**DUF19 domain-containing protein (CELE_Y34B4A.6) in Caenorhabditis elegans**

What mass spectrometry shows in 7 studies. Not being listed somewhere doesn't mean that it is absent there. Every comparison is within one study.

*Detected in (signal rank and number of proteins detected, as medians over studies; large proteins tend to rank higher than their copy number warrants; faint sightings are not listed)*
- whole body | #1000 of 4900 (2 studies, 970 to 1100)
- whole animal | #1500 of 2200 (1 study)
- whole organism | #2300 of 4500 (1 study)
- larva | #2000 of 3300 (1 study)
- young adult | #2500 of 4900 (1 study)

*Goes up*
- whole L1 larvae of Caenorhabditis elegans (wild type N2); UV-B (60 mJ/cm2, 6 h) vs mock treatment: 1.6× (n=5)